## Polr2m (DNA-directed RNA polymerase II subunit GRINL1A) in Rattus norvegicus

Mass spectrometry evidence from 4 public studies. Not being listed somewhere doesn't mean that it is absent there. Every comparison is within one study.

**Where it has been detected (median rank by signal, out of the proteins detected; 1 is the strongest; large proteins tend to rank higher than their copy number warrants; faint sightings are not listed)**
  spinal cord; rank 3900 of 7100 (1 study)
  heart primordium; rank 4300 of 7200 (1 study)
  primitive heart tube; rank 4400 of 7100 (1 study)
  hippocampus; rank 5500 of 8900 (2 studies, 4800 to 6200)